Arl5a ADP-ribosylation factor-like protein 5A in Mus musculus [Q80ZU0]

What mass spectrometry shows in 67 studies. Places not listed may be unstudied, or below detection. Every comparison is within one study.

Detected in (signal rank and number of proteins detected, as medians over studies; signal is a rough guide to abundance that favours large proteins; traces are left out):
  lens fiber cells; rank 1500 of 2300 (1 study)
  mini-oocytes; rank 2500 of 6000 (1 study)
  NIH-3T3 cells; rank 2700 of 6800 (1 study)
  natural killer cells; rank 2300 of 4600 (1 study)
  cerebellum; rank 2900 of 6700 (4 studies, 2300 to 4100)
  tenocytes; rank 3200 of 6200 (1 study)
  primary neurons; rank 4000 of 9200 (1 study)
  full-grown oocytes; rank 2700 of 4200 (1 study)
  embryonic fibroblasts; rank 3800 of 7800 (2 studies, 3100 to 4400)
  B16-F10 cells; rank 3800 of 7400 (1 study)
  hippocampus; rank 3700 of 6800 (6 studies, 2400 to 4800)
  subcutaneous adipose tissue; rank 4200 of 8700 (1 study)
  hepatoma cells; rank 4200 of 8600 (1 study)
  spinal cord stem cell cultures; rank 4000 of 7700 (1 study)
  microglia; rank 3800 of 6700 (2 studies, 3700 to 3800)
  retina; rank 3600 of 6100 (1 study)
  cortex; rank 3900 of 6700 (1 study)
  cultured microglia; rank 4100 of 7000 (1 study)
  ovary; rank 4300 of 7900 (1 study)
  dorsal root ganglion; rank 4600 of 8800 (2 studies, 4300 to 5000)
  astrocytes; rank 3900 of 6200 (1 study)
  liver; rank 4200 of 7200 (14 studies, middle half 3500 to 4800)
  visceral adipose tissue; rank 4700 of 8700 (1 study)
  brown adipose tissue; rank 4000 of 6100 (3 studies, 2700 to 4800)
  sciatic nerve; rank 4300 of 7000 (3 studies, 4100 to 4900)
  brain; rank 4400 of 6900 (7 studies, 2700 to 4900)
  adipose tissue; rank 4300 of 6500 (1 study)
  lung; rank 5000 of 8400 (3 studies, 3500 to 5300)
  thalamus; rank 5100 of 8800 (1 study)
  hippocampal neurons; rank 5000 of 8000 (1 study)
  intestine; rank 5000 of 8000 (1 study)
  pancreas; rank 5000 of 7900 (1 study)
  kidney; rank 5500 of 9000 (2 studies, 4900 to 6100)
  IMG microglial cells; rank 5300 of 8100 (1 study)
  pancreatic cancer cells; rank 5000 of 7100 (1 study)
  thoracic aorta; rank 5500 of 7900 (1 study)
  spleen; rank 6000 of 8600 (3 studies, 4100 to 6100)

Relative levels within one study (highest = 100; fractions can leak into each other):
  microglia 100, cultured microglia 71, BV-2 cells 7
  fractions of 4T1 cells: large extracellular vesicles 100, small extracellular vesicles 91, 2800 g pellet 60, blebbisomes 57, down to motile vesicles 29

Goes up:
  anti-CD40 (40 h) vs naive, in B cells purified from lymph nodes of adult C57BL/6 mice: 1.7x (n=3)
  anti-IgM (40 h) vs naive, in B cells purified from lymph nodes of adult C57BL/6 mice: 2.2x (n=3)
  anti-IgM + anti-CD40 (40 h) vs naive, in B cells purified from lymph nodes of adult C57BL/6 mice: 1.8x (n=3)
  hepatocyte Atg7 knockout with p62 S351A vs control, in cytoplasmic fraction of livers from 3-month-old C57BL/6 mice: 3.4x

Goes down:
  CD3/CD28 stimulation for 48 h vs not stimulated, Foxk1 knockout, in CD8+ T cells from wild-type mice: 1.5x (n=4)
  Ctu1 knockout vs control, both with 50 nM rapamycin, in mouse EPP2 pancreatic cancer cells with doxycycline-induced Cas9: 1.5x (n=5)
  IL-4 vs untreated, in cultured primary mouse mast cells: 1.7x (n=4)
  IgE and IL-4 vs untreated, in cultured primary mouse mast cells: 1.9x (n=4)
  IgE and IL-33 vs untreated, in cultured primary mouse mast cells: 2x (n=4)
  IL-4 and IL-33 vs untreated, in cultured primary mouse mast cells: 1.9x (n=4)

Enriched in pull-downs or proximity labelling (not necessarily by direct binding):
  LysoTag (L+) lysosome IP vs control (L-) IP, in lysosome immunoprecipitates from liver of adult mice: 53x (n=3)

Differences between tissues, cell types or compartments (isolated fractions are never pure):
  MoVes vs small EVs, in extracellular vesicles from mouse 4T1 breast cancer cells: 2.7x lower (n=3)
  MoVes vs large EVs, in extracellular vesicles from mouse 4T1 breast cancer cells: 3.9x lower (n=3)
  brain capillary fraction vs whole brain lysate, in Mus musculus: quantified only in whole brain (n=4)
  cerebellum vs frontal cortex, in Mus musculus: 1.6x higher (n=8)
  kidney vs brain, in Mus musculus: 1.6x lower (n=2)